kinesin, putative (Tb927.6.1770), Trypanosoma brucei

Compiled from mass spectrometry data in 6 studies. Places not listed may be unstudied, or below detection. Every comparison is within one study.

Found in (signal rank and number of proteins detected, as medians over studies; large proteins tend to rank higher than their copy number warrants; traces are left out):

- bloodstream form; #530 of 3900 (1 study)
- cultured cells; #1100 of 3700 (4 studies, 880 to 1200)

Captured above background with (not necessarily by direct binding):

- TAC53 pull-down vs control pull-down — mitochondria-enriched lysates of Trypanosoma brucei cells — quantified only in TAC53 bait (n=3, technical repeats)